## Saccharomyces cerevisiae CKB1, Casein kinase II subunit beta [P43639]

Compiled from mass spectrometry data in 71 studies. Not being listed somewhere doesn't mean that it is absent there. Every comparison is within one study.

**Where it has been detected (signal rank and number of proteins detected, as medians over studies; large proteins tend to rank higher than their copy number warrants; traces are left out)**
cultured cells; #1400 of 3400 (63 studies, middle half 1100 to 1600)
colonies; #1500 of 2500 (1 study)
meiotic cells; #1600 of 2600 (1 study)

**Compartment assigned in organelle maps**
nucleus; yeast cells

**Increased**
soluble fraction of Saccharomyces cerevisiae cultures | 37 °C for 30 min then recovery at 25 °C vs 25 °C | 1.9× (n=3)
Saccharomyces cerevisiae chemostat cultures at dilution rate 0.2 per hour | nitrogen limitation (C/N 50) vs carbon limitation | 1.3× (n=2)
mitochondria isolated from Saccharomyces cerevisiae YPH499 cells | Sam37 S194E,S199E,T201E phosphomimetic mutant vs wild type, both at 37 °C | 1.5× (n=4)

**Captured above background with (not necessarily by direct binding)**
anti-GFP pull-downs from Saccharomyces cerevisiae cells | GFP-Psf2 pull-down vs untagged control, S phase | 4.5× (n=3)
cobalt-affinity pull-downs from UV-irradiated Saccharomyces cerevisiae W303 cells | His-Hsc82 pull-down vs untagged strain pull-down | quantified only in His-Hsc82 WT (n=3)
GFP-Trap pull-downs from baker's yeast cells | Utp18-GFP pull-down vs GFP alone, both with empty vector | quantified only in Utp18 ev (n=4)
GFP-Trap pull-downs from baker's yeast cells | Utp18-GFP pull-down vs GFP alone, both with b2-DHFR clogger induced | quantified only in Utp18 clogger (n=4)

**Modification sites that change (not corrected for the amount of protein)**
S10 phosphorylation (P43639): Saccharomyces cerevisiae wild-type cells grown in synthetic dextrose complete medium | nitrogen starvation vs exponential growth, wild type | 3.4× higher (n=6)
S111 phosphorylation (P43639): Saccharomyces cerevisiae cells grown in synthetic dextrose complete medium | rapamycin for 1 h vs untreated, in npr1 deletion cells | 1.6× higher (n=3)
S111 phosphorylation (P43639): Saccharomyces cerevisiae BY4741 cells | starvation vs exponential growth | 2.2× higher (n=2)
S14 phosphorylation (P43639): Saccharomyces cerevisiae wild-type cells grown in synthetic dextrose complete medium | nitrogen starvation vs exponential growth, wild type | 2.1× lower (n=6)
S15 phosphorylation (P43639): Saccharomyces cerevisiae wild-type cells grown in synthetic dextrose complete medium | nitrogen starvation vs exponential growth, wild type | 2.1× lower (n=6)
S2 phosphorylation (P43639): Saccharomyces cerevisiae cells grown in synthetic dextrose complete medium | rapamycin for 1 h vs untreated, in npr1 deletion cells | 1.5× lower (n=3)